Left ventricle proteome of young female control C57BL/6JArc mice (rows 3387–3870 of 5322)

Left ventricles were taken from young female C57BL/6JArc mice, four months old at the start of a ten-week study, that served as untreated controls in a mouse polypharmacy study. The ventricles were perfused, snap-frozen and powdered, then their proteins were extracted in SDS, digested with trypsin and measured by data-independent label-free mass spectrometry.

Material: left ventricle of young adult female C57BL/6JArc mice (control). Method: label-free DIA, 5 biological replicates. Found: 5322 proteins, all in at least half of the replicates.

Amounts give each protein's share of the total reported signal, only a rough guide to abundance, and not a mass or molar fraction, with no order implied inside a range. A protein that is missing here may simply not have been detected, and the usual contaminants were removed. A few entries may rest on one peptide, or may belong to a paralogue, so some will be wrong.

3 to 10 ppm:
{"gene": "Aaas", "accession": "P58742"}
{"gene": "Abcc4", "accession": "E9Q236"}
{"gene": "Abcg2", "accession": "Q7TMS5"}
{"gene": "Abhd6", "accession": "Q8R2Y0"}
{"gene": "Abi1", "accession": "Q8CBW3"}
{"gene": "Acap2", "accession": "Q6ZQK5"}
{"gene": "Acat2", "accession": "Q8CAY6"}
{"gene": "Acbd5", "accession": "Q5XG73"}
{"gene": "Acot8", "accession": "P58137"}
{"gene": "Actr3b", "accession": "Q641P0"}
{"gene": "Ada", "accession": "P03958"}
{"gene": "Adgre5", "accession": "Q9Z0M6"}
{"gene": "Adgrf5", "accession": "G5E8Q8"}
{"gene": "Adss2", "accession": "P46664"}
{"gene": "Afap1l1", "accession": "Q8BZI0"}
{"gene": "Ago3", "accession": "Q8CJF9"}
{"gene": "Agpat5", "accession": "Q9D1E8"}
{"gene": "Ahsa2", "accession": "Q8N9S3"}
{"gene": "Aig1", "accession": "Q9D8B1"}
{"gene": "Aip", "accession": "O08915"}
{"gene": "Ak6", "accession": "Q8VCP8"}
{"gene": "Alg3", "accession": "Q8K2A8"}
{"gene": "Alox5", "accession": "P48999"}
{"gene": "Alpk3", "accession": "Q924C5"}
{"gene": "Amdhd2", "accession": "Q8JZV7"}
{"gene": "Ankfy1", "accession": "Q810B6"}
{"gene": "Ano10", "accession": "Q8BH79"}
{"gene": "Antkmt", "accession": "Q501J2"}
{"gene": "Ap1s2", "accession": "Q9DB50"}
{"gene": "Ap3m1", "accession": "Q9JKC8"}
{"gene": "Araf", "accession": "P04627"}
{"gene": "Arfip1", "accession": "G5E8V9"}
{"gene": "Arhgap17", "accession": "Q3UIA2"}
{"gene": "Arhgap35", "accession": "Q91YM2"}
{"gene": "Arhgef2", "accession": "Q60875"}
{"gene": "Arhgef6", "accession": "Q8K4I3"}
{"gene": "Arih2", "accession": "Q9Z1K6"}
{"gene": "Armc6", "accession": "Q8BNU0"}
{"gene": "Arrb1", "accession": "Q8BWG8"}
{"gene": "Ate1", "accession": "Q9Z2A5"}
{"gene": "Atg3", "accession": "Q9CPX6"}
{"gene": "Atl3", "accession": "Q91YH5"}
{"gene": "Atp11a", "accession": "P98197"}
{"gene": "Bag1", "accession": "Q60739"}
{"gene": "Bag5", "accession": "Q8CI32"}
{"gene": "Bak1", "accession": "O08734"}
{"gene": "Bax", "accession": "Q07813"}
{"gene": "Bcas2", "accession": "Q9D287"}
{"gene": "Bclaf1", "accession": "Q8K019"}
{"gene": "Bhmt", "accession": "O35490"}
{"gene": "Birc6", "accession": "O88738"}
{"gene": "Bloc1s3", "accession": "Q5U5M8"}
{"gene": "Borcs6", "accession": "Q9D6W8"}
{"gene": "Brca2", "accession": "P97929"}
{"gene": "Brcc3", "accession": "P46737"}
{"gene": "Brox", "accession": "Q8K2Q7"}
{"gene": "Cabs1", "accession": "Q8C633"}
{"gene": "Cacnb3", "accession": "P54285"}
{"gene": "Calcoco1", "accession": "Q8CGU1"}
{"gene": "Camk1", "accession": "Q91YS8"}
{"gene": "Cask", "accession": "O70589"}
{"gene": "Cbfb", "accession": "Q08024"}
{"gene": "Ccar1", "accession": "Q8CH18"}
{"gene": "Ccdc22", "accession": "Q9JIG7"}
{"gene": "Ccny", "accession": "Q8BGU5"}
{"gene": "Cd63", "accession": "P41731"}
{"gene": "Cd99l2", "accession": "Q8BIF0"}
{"gene": "Cdc5l", "accession": "Q6A068"}
{"gene": "Cdk4", "accession": "P30285"}
{"gene": "Cdk5rap3", "accession": "Q99LM2"}
{"gene": "Cdkn1b", "accession": "P46414"}
{"gene": "Cdkn2c", "accession": "Q60772"}
{"gene": "Cep70", "accession": "Q6IQY5"}
{"gene": "Cep85", "accession": "Q8BMK0"}
{"gene": "Cfap58", "accession": "B2RW38"}
{"gene": "Cfp", "accession": "P11680"}
{"gene": "Chchd5", "accession": "Q9CQP3"}
{"gene": "Chmp6", "accession": "P0C0A3"}
{"gene": "Cirbp", "accession": "P60824"}
{"gene": "Cnih4", "accession": "Q9CX13"}
{"gene": "Cnot1", "accession": "Q6ZQ08"}
{"gene": "Cnot10", "accession": "Q8BH15"}
{"gene": "Cnp", "accession": "P16330"}
{"gene": "Cnpy4", "accession": "Q8BQ47"}
{"gene": "Coa5", "accession": "Q99M07"}
{"gene": "Cog4", "accession": "Q8R1U1"}
{"gene": "Cog5", "accession": "Q8C0L8"}
{"gene": "Col5a2", "accession": "Q3U962"}
{"gene": "Colgalt1", "accession": "Q8K297"}
{"gene": "Commd1", "accession": "Q8K4M5"}
{"gene": "Commd5", "accession": "Q8R395"}
{"gene": "Coq8b", "accession": "Q566J8"}
{"gene": "Cox11", "accession": "Q6P8I6"}
{"gene": "Cpn1", "accession": "Q9JJN5"}
{"gene": "Creg1", "accession": "O88668"}
{"gene": "Csnk2a2", "accession": "O54833"}
{"gene": "Csrp2", "accession": "P97314"}
{"gene": "Cstf2", "accession": "Q8BIQ5"}
{"gene": "Ctsh", "accession": "P49935"}
{"gene": "Ctsl", "accession": "P06797"}
{"gene": "Ctsz", "accession": "Q9WUU7"}
{"gene": "Cuedc2", "accession": "Q9CXX9"}
{"gene": "Cyp27a1", "accession": "Q9DBG1"}
{"gene": "Cyp2d11", "accession": "P24457"}
{"gene": "D2hgdh", "accession": "Q8CIM3"}
{"gene": "Dab2", "accession": "P98078"}
{"gene": "Dctpp1", "accession": "Q9QY93"}
{"gene": "Ddo", "accession": "Q922Z0"}
{"gene": "Ddrgk1", "accession": "Q80WW9"}
{"gene": "Dennd10", "accession": "Q9D8N2"}
{"gene": "Dhrs13", "accession": "Q5SS80"}
{"gene": "Dhx29", "accession": "Q6PGC1"}
{"gene": "Dhx30", "accession": "Q99PU8"}
{"gene": "Dhx32", "accession": "Q8BZS9"}
{"gene": "Diaph2", "accession": "O70566"}
{"gene": "Dkc1", "accession": "Q9ESX5"}
{"gene": "Dnajb5", "accession": "O89114"}
{"gene": "Dnajc16", "accession": "Q80TN4"}
{"gene": "Dnajc4", "accession": "Q9D844"}
{"gene": "Dnajc5", "accession": "P60904"}
{"gene": "Dock1", "accession": "Q8BUR4"}
{"gene": "Dock6", "accession": "Q8VDR9"}
{"gene": "Dock9", "accession": "Q8BIK4"}
{"gene": "Dohh", "accession": "Q99LN9"}
{"gene": "Dph3", "accession": "Q8K0W9"}
{"gene": "Dph5", "accession": "Q9CWQ0"}
{"gene": "Dpm3", "accession": "Q9D1Q4"}
{"gene": "Dpp8", "accession": "Q80YA7"}
{"gene": "Dpysl4", "accession": "O35098"}
{"gene": "Eefsec", "accession": "Q9JHW4"}
{"gene": "Efnb3", "accession": "O35393"}
{"gene": "Ei24", "accession": "Q61070"}
{"gene": "Eif2b1", "accession": "Q99LC8"}
{"gene": "Eif2b2", "accession": "Q99LD9"}
{"gene": "Eif2b5", "accession": "Q8CHW4"}
{"gene": "Eif2s3y", "accession": "Q9Z0N2"}
{"gene": "Eif4g3", "accession": "Q80XI3"}
{"gene": "Elmod2", "accession": "Q8BGF6"}
{"gene": "Elp5", "accession": "Q99L85"}
{"gene": "Enpp4", "accession": "Q8BTJ4"}
{"gene": "Ensa", "accession": "P60840"}
{"gene": "Epb41l3", "accession": "Q9WV92"}
{"gene": "Epha4", "accession": "Q03137"}
{"gene": "Eps15", "accession": "P42567"}
{"gene": "Ergic1", "accession": "Q9DC16"}
{"gene": "Erlin1", "accession": "Q91X78"}
{"gene": "Ermp1", "accession": "Q3UVK0"}
{"gene": "Ero1a", "accession": "Q8R180"}
{"gene": "Exoc2", "accession": "Q9D4H1"}
{"gene": "F9", "accession": "P16294"}
{"gene": "Fam174b", "accession": "Q8K064"}
{"gene": "Fam241b", "accession": "Q9D882"}
{"gene": "Fcgrt", "accession": "Q61559"}
{"gene": "Fhit", "accession": "O89106"}
{"gene": "Fkbp5", "accession": "Q64378"}
{"gene": "Fkbp7", "accession": "O54998"}
{"gene": "Fkbp9", "accession": "Q9Z247"}
{"gene": "Frg1", "accession": "P97376"}
{"gene": "Fyttd1", "accession": "Q91Z49"}
{"gene": "G6pdx", "accession": "Q00612"}
{"gene": "Gab1", "accession": "Q9QYY0"}
{"gene": "Gabarapl2", "accession": "P60521"}
{"gene": "Gbp4", "accession": "A4UUI3"}
{"gene": "Gbp7", "accession": "Q91Z40"}
{"gene": "Gca", "accession": "Q8VC88"}
{"gene": "Gdpgp1", "accession": "Q3TLS3"}
{"gene": "Get4", "accession": "Q9D1H7"}
{"gene": "Gfpt1", "accession": "P47856"}
{"gene": "Gga2", "accession": "Q6P5E6"}
{"gene": "Ggt5", "accession": "Q9Z2A9"}
{"gene": "Glb1", "accession": "P23780"}
{"gene": "Gna12", "accession": "P27600"}
{"gene": "Gnao1", "accession": "P18872"}
{"gene": "Gnmt", "accession": "Q9QXF8"}
{"gene": "Gnpda2", "accession": "Q9CRC9"}
{"gene": "Gopc", "accession": "Q8BH60"}
{"gene": "Gpaa1", "accession": "Q9WTK3"}
{"gene": "Grcc10", "accession": "O35127"}
{"gene": "Gripap1", "accession": "Q8VD04"}
{"gene": "Gsta2", "accession": "P10648"}
{"gene": "Gstt3", "accession": "Q99L20"}
{"gene": "Gtpbp1", "accession": "O08582"}
{"gene": "Gtpbp8", "accession": "Q9CY28"}
{"gene": "Gucy1a1", "accession": "Q9ERL9"}
{"gene": "Gvin1", "accession": "Q80SU7"}
{"gene": "H2-K1", "accession": "P01901"}
{"gene": "H2ac21", "accession": "Q64522"}
{"gene": "Hacd3", "accession": "Q8K2C9"}
{"gene": "Hat1", "accession": "Q8BY71"}
{"gene": "Hax1", "accession": "O35387"}
{"gene": "Hcls1", "accession": "P49710"}
{"gene": "Hdgfl2", "accession": "Q3UMU9"}
{"gene": "Heatr3", "accession": "Q8BQM4"}
{"gene": "Hebp1", "accession": "Q9R257"}
{"gene": "Hexa", "accession": "P29416"}
{"gene": "Hexb", "accession": "P20060"}
{"gene": "Hif1an", "accession": "Q8BLR9"}
{"gene": "Higd1b", "accession": "Q99JY6"}
{"gene": "Hip1", "accession": "Q8VD75"}
{"gene": "Hmgcs1", "accession": "Q8JZK9"}
{"gene": "Hmgn5", "accession": "Q9JL35"}
{"gene": "Hnrnpll", "accession": "Q921F4"}
{"gene": "Hsd11b1", "accession": "P50172"}
{"gene": "Hspa13", "accession": "Q8BM72"}
{"gene": "Icam1", "accession": "P13597"}
{"gene": "Idi1", "accession": "P58044"}
{"gene": "Ifi35", "accession": "Q9D8C4"}
{"gene": "Igkv12-41", "accession": "P01635"}
{"gene": "Igtp", "accession": "Q9DCE9"}
{"gene": "Ikbkg", "accession": "O88522"}
{"gene": "Immp2l", "accession": "Q8BPT6"}
{"gene": "Ipo11", "accession": "Q8K2V6"}
{"gene": "Itgb1bp2", "accession": "Q9R000"}
{"gene": "Jak1", "accession": "P52332"}
{"gene": "Jam2", "accession": "Q9JI59"}
{"gene": "Jam3", "accession": "Q9D8B7"}
{"gene": "Josd2", "accession": "Q9CR30"}
{"gene": "Kcmf1", "accession": "Q80UY2"}
{"gene": "Kcnq1", "accession": "P97414"}
{"gene": "Kdelr1", "accession": "Q99JH8"}
{"gene": "Kdm1a", "accession": "Q6ZQ88"}
{"gene": "Khk", "accession": "P97328"}
{"gene": "Kif16b", "accession": "B1AVY7"}
{"gene": "Kif1b", "accession": "Q60575"}
{"gene": "Klhl22", "accession": "Q99JN2"}
{"gene": "Larp4b", "accession": "Q6A0A2"}
{"gene": "Larp7", "accession": "Q05CL8"}
{"gene": "Lemd3", "accession": "Q9WU40"}
{"gene": "Lgalsl", "accession": "Q8VED9"}
{"gene": "Lima1", "accession": "Q9ERG0"}
{"gene": "Limd1", "accession": "Q9QXD8"}
{"gene": "Lman2l", "accession": "P59481"}
{"gene": "Lmf2", "accession": "Q8C3X8"}
{"gene": "Lmod3", "accession": "E9QA62"}
{"gene": "Lpin1", "accession": "Q91ZP3"}
{"gene": "Lrrc1", "accession": "Q80VQ1"}
{"gene": "Lrrc20", "accession": "Q8CI70"}
{"gene": "Lrrc8a", "accession": "Q80WG5"}
{"gene": "Lsm2", "accession": "O35900"}
{"gene": "Lsp1", "accession": "P19973"}
{"gene": "Luc7l3", "accession": "Q5SUF2"}
{"gene": "Lxn", "accession": "P70202"}
{"gene": "Lyrm1", "accession": "Q9CQB7"}
{"gene": "Lyrm9", "accession": "Q3UN90"}
{"gene": "Man1a1", "accession": "P45700"}
{"gene": "Map1b", "accession": "P14873"}
{"gene": "Map7", "accession": "O88735"}
{"gene": "Mapk10", "accession": "Q61831"}
{"gene": "Mast2", "accession": "Q60592"}
{"gene": "Me2", "accession": "Q99KE1"}
{"gene": "Mettl9", "accession": "Q9EPL4"}
{"gene": "Mfsd3", "accession": "Q5U419"}
{"gene": "Mical1", "accession": "Q8VDP3"}
{"gene": "Mical3", "accession": "Q8CJ19"}
{"gene": "Mkrn2", "accession": "Q9ERV1"}
{"gene": "Mlkl", "accession": "Q9D2Y4"}
{"gene": "Mogs", "accession": "Q80UM7"}
{"gene": "Mon2", "accession": "Q80TL7"}
{"gene": "Mpdz", "accession": "Q8VBX6"}
{"gene": "Mrm3", "accession": "Q5ND52"}
{"gene": "Mrpl33", "accession": "Q9CQP0"}
{"gene": "Mtif3", "accession": "Q9CZD5"}
{"gene": "Mustn1", "accession": "Q99JI1"}
{"gene": "Mydgf", "accession": "Q9CPT4"}
{"gene": "Myh7b", "accession": "A2AQP0"}
{"gene": "Nasp", "accession": "Q99MD9"}
{"gene": "Ncoa5", "accession": "Q91W39"}
{"gene": "Nde1", "accession": "Q9CZA6"}
{"gene": "Ndrg4", "accession": "Q8BTG7"}
{"gene": "Nectin2", "accession": "P32507"}
{"gene": "Nedd4l", "accession": "Q8CFI0"}
{"gene": "Nfic", "accession": "P70255"}
{"gene": "Nfix", "accession": "P70257"}
{"gene": "Niban2", "accession": "Q8R1F1"}
{"gene": "Noa1", "accession": "Q9JJG9"}
{"gene": "Nos3", "accession": "P70313"}
{"gene": "Nsun2", "accession": "Q1HFZ0"}
{"gene": "Ntaq1", "accession": "Q80WB5"}
{"gene": "Nubp2", "accession": "Q9R061"}
{"gene": "Nudt12", "accession": "Q9DCN1"}
{"gene": "Nudt17", "accession": "Q9CWD3"}
{"gene": "Nudt21", "accession": "Q9CQF3"}
{"gene": "Numb", "accession": "Q9QZS3"}
{"gene": "Nup133", "accession": "Q8R0G9"}
{"gene": "Nup35", "accession": "Q8R4R6"}
{"gene": "Nup54", "accession": "Q8BTS4"}
{"gene": "Oard1", "accession": "Q8R5F3"}
{"gene": "Ogfr", "accession": "Q99PG2"}
{"gene": "Optn", "accession": "Q8K3K8"}
{"gene": "Osbpl11", "accession": "Q8CI95"}
{"gene": "Osbpl8", "accession": "B9EJ86"}
{"gene": "Osbpl9", "accession": "A2A8Z1"}
{"gene": "P01631", "accession": "P01631"}
{"gene": "P01638", "accession": "P01638"}
{"gene": "P4ha2", "accession": "Q60716"}
{"gene": "Pcna", "accession": "P17918"}
{"gene": "Pde2a", "accession": "Q922S4"}
{"gene": "Pdia5", "accession": "Q921X9"}
{"gene": "Pds5b", "accession": "Q4VA53"}
{"gene": "Pelo", "accession": "Q80X73"}
{"gene": "Pex10", "accession": "B1AUE5"}
{"gene": "Pf4", "accession": "Q9Z126"}
{"gene": "Pglyrp2", "accession": "Q8VCS0"}
{"gene": "Pi16", "accession": "Q9ET66"}
{"gene": "Pigk", "accession": "Q9CXY9"}
{"gene": "Pigt", "accession": "Q8BXQ2"}
{"gene": "Pin4", "accession": "Q9CWW6"}
{"gene": "Pip4k2b", "accession": "Q80XI4"}
{"gene": "Pir", "accession": "Q9D711"}
{"gene": "Pkn1", "accession": "P70268"}
{"gene": "Pkn2", "accession": "Q8BWW9"}
{"gene": "Plcb3", "accession": "P51432"}
{"gene": "Plcg2", "accession": "Q8CIH5"}
{"gene": "Pld3", "accession": "O35405"}
{"gene": "Plekhf1", "accession": "Q3TB82"}
{"gene": "Plod3", "accession": "Q9R0E1"}
{"gene": "Plscr3", "accession": "Q9JIZ9"}
{"gene": "Plxnd1", "accession": "Q3UH93"}
{"gene": "Pnpla2", "accession": "Q8BJ56"}
{"gene": "Polg2", "accession": "Q9QZM2"}
{"gene": "Polr2a", "accession": "P08775"}
{"gene": "Polr2b", "accession": "Q8CFI7"}
{"gene": "Polr2c", "accession": "P97760"}
{"gene": "Ppic", "accession": "P30412"}
{"gene": "Ppip5k1", "accession": "A2ARP1"}
{"gene": "Ppp2r2d", "accession": "Q925E7"}
{"gene": "Ppp2r5c", "accession": "Q60996"}
{"gene": "Pqbp1", "accession": "Q91VJ5"}
{"gene": "Praf2", "accession": "Q9JIG8"}
{"gene": "Prkaa1", "accession": "Q5EG47"}
{"gene": "Prnp", "accession": "P04925"}
{"gene": "Prrc2a", "accession": "Q7TSC1"}
{"gene": "Psip1", "accession": "Q99JF8"}
{"gene": "Psmd10", "accession": "Q9Z2X2"}
{"gene": "Ptbp2", "accession": "Q91Z31"}
{"gene": "Ptgfrn", "accession": "Q9WV91"}
{"gene": "Ptgis", "accession": "O35074"}
{"gene": "Ptgs1", "accession": "P22437"}
{"gene": "Ptpn1", "accession": "P35821"}
{"gene": "Ptpn23", "accession": "Q6PB44"}
{"gene": "Pxdn", "accession": "Q3UQ28"}
{"gene": "Pym1", "accession": "Q8CHP5"}
{"gene": "Pyurf", "accession": "Q9D1C3"}
{"gene": "Q8BN57", "accession": "Q8BN57"}
{"gene": "Qtrt1", "accession": "Q9JMA2"}
{"gene": "Rab3gap2", "accession": "Q8BMG7"}
{"gene": "Rab8b", "accession": "P61028"}
{"gene": "Rabac1", "accession": "Q9Z0S9"}
{"gene": "Rabgap1", "accession": "A2AWA9"}
{"gene": "Rabl6", "accession": "Q5U3K5"}
{"gene": "Rae1", "accession": "Q8C570"}
{"gene": "Ranbp2", "accession": "Q9ERU9"}
{"gene": "Rbbp4", "accession": "Q60972"}
{"gene": "Rbms1", "accession": "Q91W59"}
{"gene": "Rbmxl1", "accession": "Q91VM5"}
{"gene": "Rcc2", "accession": "Q8BK67"}
{"gene": "Relch", "accession": "Q148V7"}
{"gene": "Retreg3", "accession": "Q9CQV4"}
{"gene": "Rgl2", "accession": "Q61193"}
{"gene": "Rigi", "accession": "Q6Q899"}
{"gene": "Rilpl1", "accession": "Q9JJC6"}
{"gene": "Ripor1", "accession": "Q68FE6"}
{"gene": "Rnf214", "accession": "Q8BFU3"}
{"gene": "Rnps1", "accession": "Q99M28"}
{"gene": "RO60", "accession": "O08848"}
{"gene": "Rock1", "accession": "P70335"}
{"gene": "Rpl37", "accession": "Q9D823"}
{"gene": "Rpusd3", "accession": "Q14AI6"}
{"gene": "Rragd", "accession": "Q7TT45"}
{"gene": "Rwdd1", "accession": "Q9CQK7"}
{"gene": "Rwdd4", "accession": "Q9CPR1"}
{"gene": "Sacs", "accession": "Q9JLC8"}
{"gene": "Sae1", "accession": "Q9R1T2"}
{"gene": "Samd4a", "accession": "Q8CBY1"}
{"gene": "Sbk1", "accession": "Q8QZX0"}
{"gene": "Scfd2", "accession": "Q8BTY8"}
{"gene": "Scly", "accession": "Q9JLI6"}
{"gene": "Sdhaf3", "accession": "Q8BQU3"}
{"gene": "Sec23b", "accession": "Q9D662"}
{"gene": "Sec24a", "accession": "Q3U2P1"}
{"gene": "Seh1l", "accession": "Q8R2U0"}
{"gene": "Selenof", "accession": "Q9ERR7"}
{"gene": "Septin5", "accession": "Q9Z2Q6"}
{"gene": "Serinc3", "accession": "Q9QZI9"}
{"gene": "Setd7", "accession": "Q8VHL1"}
{"gene": "Sf3b5", "accession": "Q923D4"}
{"gene": "Sf3b6", "accession": "P59708"}
{"gene": "Shc1", "accession": "P98083"}
{"gene": "Shroom4", "accession": "Q1W617"}
{"gene": "Sigmar1", "accession": "O55242"}
{"gene": "Sipa1", "accession": "P46062"}
{"gene": "Skic8", "accession": "Q9ERF3"}
{"gene": "Slc20a2", "accession": "Q80UP8"}
{"gene": "Slc25a16", "accession": "Q8C0K5"}
{"gene": "Slc25a29", "accession": "Q8BL03"}
{"gene": "Slc27a4", "accession": "Q91VE0"}
{"gene": "Slc39a7", "accession": "Q31125"}
{"gene": "Slc4a4", "accession": "O88343"}
{"gene": "Smad2", "accession": "Q62432"}
{"gene": "Smu1", "accession": "Q3UKJ7"}
{"gene": "Snrnp40", "accession": "Q6PE01"}
{"gene": "Snrpb2", "accession": "Q9CQI7"}
{"gene": "Snrpc", "accession": "Q62241"}
{"gene": "Snw1", "accession": "Q9CSN1"}
{"gene": "Snx1", "accession": "Q9WV80"}
{"gene": "Snx17", "accession": "Q8BVL3"}
{"gene": "Snx18", "accession": "Q91ZR2"}
{"gene": "Sod3", "accession": "O09164"}
{"gene": "Son", "accession": "Q9QX47"}
{"gene": "Sp100", "accession": "O35892"}
{"gene": "Specc1", "accession": "Q5SXY1"}
{"gene": "Spns1", "accession": "Q8R0G7"}
{"gene": "Spon1", "accession": "Q8VCC9"}
{"gene": "Stam2", "accession": "O88811"}
{"gene": "Stat6", "accession": "P52633"}
{"gene": "Stau1", "accession": "Q9Z108"}
{"gene": "Stbd1", "accession": "Q8C7E7"}
{"gene": "Stk11", "accession": "Q9WTK7"}
{"gene": "Stk38l", "accession": "Q7TSE6"}
{"gene": "Stradb", "accession": "Q8K4T3"}
{"gene": "Strip2", "accession": "Q8C9H6"}
{"gene": "Strn4", "accession": "P58404"}
{"gene": "Stx16", "accession": "Q8BVI5"}
{"gene": "Stxbp1", "accession": "O08599"}
{"gene": "Supt5h", "accession": "O55201"}
{"gene": "Syk", "accession": "P48025"}
{"gene": "Tapbp", "accession": "Q9R233"}
{"gene": "Tbc1d15", "accession": "Q9CXF4"}
{"gene": "Tbc1d5", "accession": "Q80XQ2"}
{"gene": "Tbc1d9b", "accession": "Q5SVR0"}
{"gene": "Tbcd", "accession": "Q8BYA0"}
{"gene": "Tbl1xr1", "accession": "Q8BHJ5"}
{"gene": "Tex264", "accession": "E9Q137"}
{"gene": "Tgfb1i1", "accession": "Q62219"}
{"gene": "Thyn1", "accession": "Q91YJ3"}
{"gene": "Tmed1", "accession": "Q3V009"}
{"gene": "Tmem106b", "accession": "Q80X71"}
{"gene": "Tmem63b", "accession": "Q3TWI9"}
{"gene": "Tmem69", "accession": "Q3KQJ0"}
{"gene": "Tmem9b", "accession": "Q9JJR8"}
{"gene": "Tmtc3", "accession": "Q8BRH0"}
{"gene": "Tmub1", "accession": "Q9JMG3"}
{"gene": "Tnpo2", "accession": "Q99LG2"}
{"gene": "Tom1l1", "accession": "Q923U0"}
{"gene": "Tprg1l", "accession": "Q9DBS2"}
{"gene": "Trappc10", "accession": "Q3TLI0"}
{"gene": "Trappc12", "accession": "Q8K2L8"}
{"gene": "Trim25", "accession": "Q61510"}
{"gene": "Trim3", "accession": "Q9R1R2"}
{"gene": "Trim7", "accession": "Q923T7"}
{"gene": "Trip6", "accession": "Q9Z1Y4"}
{"gene": "Tsc2", "accession": "Q61037"}
{"gene": "Tspan3", "accession": "Q9QY33"}
{"gene": "Tsr2", "accession": "Q8C8T8"}
{"gene": "Tuba3a", "accession": "P05214"}
{"gene": "Tubg1", "accession": "P83887"}
{"gene": "Txndc15", "accession": "Q6P6J9"}
{"gene": "Txnip", "accession": "Q8BG60"}
{"gene": "Ubap2", "accession": "Q91VX2"}
{"gene": "Ube2g2", "accession": "P60605"}
{"gene": "Ube2h", "accession": "P62257"}
{"gene": "Ube3c", "accession": "Q80U95"}
{"gene": "Ube4a", "accession": "E9Q735"}
{"gene": "Ubl3", "accession": "Q9Z2M6"}
{"gene": "Uckl1", "accession": "Q91YL3"}
{"gene": "Uqcr11", "accession": "Q9CPX8"}
{"gene": "Use1", "accession": "Q9CQ56"}
{"gene": "Usp13", "accession": "Q5BKP2"}
{"gene": "Usp19", "accession": "Q3UJD6"}
{"gene": "Vkorc1l1", "accession": "Q6TEK5"}
{"gene": "Vps33b", "accession": "P59016"}
{"gene": "Vps37c", "accession": "Q8R105"}
{"gene": "Vrk1", "accession": "Q80X41"}
{"gene": "Wasl", "accession": "Q91YD9"}
{"gene": "Wdr13", "accession": "Q91V09"}
{"gene": "Wdr48", "accession": "Q8BH57"}
{"gene": "Wipf3", "accession": "P0C7L0"}
{"gene": "Xrcc6", "accession": "P23475"}
{"gene": "Yipf3", "accession": "Q3UDR8"}
{"gene": "Yrdc", "accession": "Q3U5F4"}
{"gene": "Zbtb8os", "accession": "Q505B7"}
{"gene": "Zfpl1", "accession": "Q9DB43"}
{"gene": "Znf512", "accession": "Q69Z99"}
{"gene": "Zpr1", "accession": "Q62384"}